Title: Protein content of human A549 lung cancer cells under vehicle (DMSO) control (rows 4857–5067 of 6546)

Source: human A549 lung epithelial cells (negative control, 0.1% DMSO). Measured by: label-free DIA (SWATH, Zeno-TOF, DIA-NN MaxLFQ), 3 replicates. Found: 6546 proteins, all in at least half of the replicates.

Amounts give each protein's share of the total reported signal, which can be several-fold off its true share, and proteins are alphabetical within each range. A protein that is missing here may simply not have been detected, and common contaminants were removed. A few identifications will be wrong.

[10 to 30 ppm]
Gene	Protein
ABT1	Activator of basal transcription 1
ACAD8	Isobutyryl-CoA dehydrogenase, mitochondrial
ACTR6	Actin-related protein 6
ACVR1	Activin receptor type-1
ADGRE5	Adhesion G protein-coupled receptor E5
AGO1	Protein argonaute-1
AKR1C4	Aldo-keto reductase family 1 member C4
AKT1S1	Proline-rich AKT1 substrate 1
ALAS1	5-aminolevulinate synthase, non-specific, mitochondrial
ALG12	Dol-P-Man:Man(7)GlcNAc(2)-PP-Dol alpha-1,6-mannosyltransferase
ALG6	Dolichyl pyrophosphate Man9GlcNAc2 alpha-1,3-glucosyltransferase
ALG9	Alpha-1,2-mannosyltransferase ALG9
ANAPC5	Anaphase-promoting complex subunit 5
ANKS4B	Ankyrin repeat and SAM domain-containing protein 4B
ATG2B	Autophagy-related protein 2 homolog B
ATP8B1	Phospholipid-transporting ATPase IC
ATR	Serine/threonine-protein kinase ATR
AZI2	5-azacytidine-induced protein 2
BIRC2	Baculoviral IAP repeat-containing protein 2
BNIP3	BCL2/adenovirus E1B 19 kDa protein-interacting protein 3
BSDC1	BSD domain-containing protein 1
BTN2A1	Butyrophilin subfamily 2 member A1
C14orf119	Uncharacterized protein C14orf119
C19orf12	Protein C19orf12
C2orf72	Uncharacterized protein C2orf72
C3orf33	Protein C3orf33
C5orf22	UPF0489 protein C5orf22
CASP4	Caspase-4
CCDC91	Coiled-coil domain-containing protein 91
CEBPB	CCAAT/enhancer-binding protein beta
CFAP45	Cilia- and flagella-associated protein 45
CHCHD5	Coiled-coil-helix-coiled-coil-helix domain-containing protein 5
CHML	Rab proteins geranylgeranyltransferase component A 2
CHMP5	Charged multivesicular body protein 5
CHTF18	Chromosome transmission fidelity protein 18 homolog
CLN5	Bis(monoacylglycero)phosphate synthase CLN5
CRYL1	Lambda-crystallin homolog
CTDSPL2	CTD small phosphatase-like protein 2
CTSS	Cathepsin S
DCAKD	Dephospho-CoA kinase domain-containing protein
DDC	Aromatic-L-amino-acid decarboxylase
DDX3Y	ATP-dependent RNA helicase DDX3Y
DENND5B	DENN domain-containing protein 5B
DHX33	ATP-dependent RNA helicase DHX33
DHX34	Probable ATP-dependent RNA helicase DHX34
DMAC2	Distal membrane-arm assembly complex protein 2
DMAC2L	ATP synthase subunit s, mitochondrial
DMAP1	DNA methyltransferase 1-associated protein 1
DNAJC21	DnaJ homolog subfamily C member 21
DNAJC30	DnaJ homolog subfamily C member 30, mitochondrial
DPP8	Dipeptidyl peptidase 8
DTD2	D-aminoacyl-tRNA deacylase 2
ERCC4	DNA repair endonuclease XPF
FAM169A	Soluble lamin-associated protein of 75 kDa
FAM234A	Protein FAM234A
FARS2	Phenylalanine--tRNA ligase, mitochondrial
FBXL20	F-box/LRR-repeat protein 20
FCHSD1	F-BAR and double SH3 domains protein 1
FEZ2	Fasciculation and elongation protein zeta-2
FLCN	Folliculin
FRA10AC1	Protein FRA10AC1
GALNT10	Polypeptide N-acetylgalactosaminyltransferase 10
GALNT14	Polypeptide N-acetylgalactosaminyltransferase 14
GATM	Glycine amidinotransferase, mitochondrial
GMEB1	Glucocorticoid modulatory element-binding protein 1
GPRIN3	G protein-regulated inducer of neurite outgrowth 3
GRB7	Growth factor receptor-bound protein 7
GTF2F1	General transcription factor IIF subunit 1
GTF2H2/GTF2H2C	General transcription factor IIH subunit 2
GTPBP1	GTP-binding protein 1
GTPBP8	GTP-binding protein 8
GUF1	Translation factor GUF1, mitochondrial
HAUS4	HAUS augmin-like complex subunit 4
HAUS5	HAUS augmin-like complex subunit 5
HECTD3	E3 ubiquitin-protein ligase HECTD3
HERC1	Probable E3 ubiquitin-protein ligase HERC1
HMCES	Abasic site processing protein HMCES
HPDL	4-hydroxyphenylpyruvate dioxygenase-like protein
HSP90AA4P	Putative heat shock protein HSP 90-alpha A4
HTRA1	Serine protease HTRA1
HTT	Huntingtin
HYCC1	Hyccin
IFNGR1	Interferon gamma receptor 1
IK	Protein Red
INPP4A	Inositol polyphosphate-4-phosphatase type I A
INTS8	Integrator complex subunit 8
IRF2BPL	Probable E3 ubiquitin-protein ligase IRF2BPL
ISG20L2	Interferon-stimulated 20 kDa exonuclease-like 2
ITPR1	Inositol 1,4,5-trisphosphate-gated calcium channel ITPR1
ITSN1	Intersectin-1
JPT2	Jupiter microtubule associated homolog 2
KCTD9	BTB/POZ domain-containing protein KCTD9
KIRREL1	Kin of IRRE-like protein 1
LMF1	Lipase maturation factor 1
MAP2	Microtubule-associated protein 2
MAP4K3	Mitogen-activated protein kinase kinase kinase kinase 3
MAPK7	Mitogen-activated protein kinase 7
MARK3	MAP/microtubule affinity-regulating kinase 3
MBD4	Methyl-CpG-binding domain protein 4
MED12	Mediator of RNA polymerase II transcription subunit 12
MED23	Mediator of RNA polymerase II transcription subunit 23
MEGF9	Multiple epidermal growth factor-like domains protein 9
MFHAS1	Malignant fibrous histiocytoma-amplified sequence 1
MIB1	E3 ubiquitin-protein ligase MIB1
MRPL41	Large ribosomal subunit protein mL41
MRPS18B	Small ribosomal subunit protein mS40
MSRB2	Methionine-R-sulfoxide reductase B2, mitochondrial
MST1R	Macrophage-stimulating protein receptor
MTO1	5-taurinomethyluridine-[tRNA] synthase subunit MTO1, mitochondrial
NBEAL1	Neurobeachin-like protein 1
NCAPH2	Condensin-2 complex subunit H2
NCOA7	Nuclear receptor coactivator 7
NCS1	Neuronal calcium sensor 1
NDUFA2	NADH dehydrogenase [ubiquinone] 1 alpha subcomplex subunit 2
NF1	Neurofibromin
NFAT5	Nuclear factor of activated T-cells 5
NHEJ1	Non-homologous end-joining factor 1
NHP2	H/ACA ribonucleoprotein complex subunit 2
NHSL3	NHS-like protein 3
NIPBL	Nipped-B-like protein
NMT2	Glycylpeptide N-tetradecanoyltransferase 2
NRP2	Neuropilin-2
NTS	Neurotensin/neuromedin N
OAS1	2'-5'-oligoadenylate synthase 1
OSBPL1A	Oxysterol-binding protein-related protein 1
OTUD4	OTU domain-containing protein 4
OXNAD1	Oxidoreductase NAD-binding domain-containing protein 1
OXR1	Oxidation resistance protein 1
P3H3	Prolyl 3-hydroxylase 3
PAFAH2	Platelet-activating factor acetylhydrolase 2, cytoplasmic
PHKA2	Phosphorylase b kinase regulatory subunit alpha, liver isoform
PHKG2	Phosphorylase b kinase gamma catalytic chain, liver/testis isoform
PICK1	PRKCA-binding protein
PISD	Phosphatidylserine decarboxylase proenzyme, mitochondrial
PLCB4	1-phosphatidylinositol 4,5-bisphosphate phosphodiesterase beta-4
POLG2	DNA polymerase subunit gamma-2
PPCDC	Phosphopantothenoylcysteine decarboxylase
PRKACB	cAMP-dependent protein kinase catalytic subunit beta
PRRC2B	Protein PRRC2B
RAD1	Cell cycle checkpoint protein RAD1
RAPGEF6	Rap guanine nucleotide exchange factor 6
RBBP6	E3 ubiquitin-protein ligase RBBP6
RBM45	RNA-binding protein 45
RBSN	Rabenosyn-5
RCCD1	RCC1 domain-containing protein 1
REL	Proto-oncogene c-Rel
RIOK3	Serine/threonine-protein kinase RIO3
RMDN2	Regulator of microtubule dynamics protein 2
RRAS2	Ras-related protein R-Ras2
S100A13	Protein S100-A13
SARM1	NAD(+) hydrolase SARM1
SCML2	Sex comb on midleg-like protein 2
SCRN3	Secernin-3
SDE2	Splicing regulator SDE2
SERPINI1	Neuroserpin
SFT2D3	Vesicle transport protein SFT2C
SIRT6	NAD-dependent protein deacylase sirtuin-6
SLC30A5	Proton-coupled zinc antiporter SLC30A5
SLC35C1	GDP-fucose transporter 1
SLC4A7	Sodium bicarbonate cotransporter 3
SMG1	Serine/threonine-protein kinase SMG1
SMG5	Nonsense-mediated mRNA decay factor SMG5
SMG9	Nonsense-mediated mRNA decay factor SMG9
SMPDL3B	Acid sphingomyelinase-like phosphodiesterase 3b
SMTN	Smoothelin
SOCS6	Suppressor of cytokine signaling 6
SPC24	Kinetochore protein Spc24
SPC25	Kinetochore protein Spc25
SPOUT1	28S rRNA (uridine-N(3))-methyltransferase
STARD7	StAR-related lipid transfer protein 7, mitochondrial
STK10	Serine/threonine-protein kinase 10
SUZ12	Polycomb protein SUZ12
SYNGR3	Synaptogyrin-3
TACC3	Transforming acidic coiled-coil-containing protein 3
TAF6L	TAF6-like RNA polymerase II p300/CBP-associated factor-associated factor 65 kDa subunit 6L
TANGO6	Transport and Golgi organization protein 6 homolog
TGFBR1	TGF-beta receptor type-1
THBS1	Thrombospondin-1
THSD7A	Thrombospondin type-1 domain-containing protein 7A
THYN1	Thymocyte nuclear protein 1
TMEM126B	Complex I assembly factor TMEM126B, mitochondrial
TMEM185B	Transmembrane protein 185B
TMEM63B	Mechanosensitive cation channel TMEM63B
TMEM68	DGAT1/2-independent enzyme synthesizing storage lipids
TNFAIP8	Tumor necrosis factor alpha-induced protein 8
TRAPPC13	Trafficking protein particle complex subunit 13
TRAPPC6A	Trafficking protein particle complex subunit 6A
TRIM5	Tripartite motif-containing protein 5
TRUB2	Pseudouridylate synthase TRUB2, mitochondrial
TUT7	Terminal uridylyltransferase 7
UBAC1	Ubiquitin-associated domain-containing protein 1
UIMC1	BRCA1-A complex subunit RAP80
URM1	Ubiquitin-related modifier 1
USP16	Ubiquitin carboxyl-terminal hydrolase 16
USP36	Ubiquitin carboxyl-terminal hydrolase 36
UTP23	rRNA-processing protein UTP23 homolog
UTP25	U3 small nucleolar RNA-associated protein 25 homolog
UXS1	UDP-glucuronic acid decarboxylase 1
VANGL1	Vang-like protein 1
VEZF1	Vascular endothelial zinc finger 1
VPS41	Vacuolar protein sorting-associated protein 41 homolog
WARS2	Tryptophan--tRNA ligase, mitochondrial
WASHC3	WASH complex subunit 3
WDR37	WD repeat-containing protein 37
WDR62	WD repeat-containing protein 62
WTAP	Pre-mRNA-splicing regulator WTAP
XPO4	Exportin-4
YIPF1	Protein YIPF1
ZFX	Zinc finger X-chromosomal protein
ZFYVE27	Protrudin
ZNF699	Zinc finger protein 699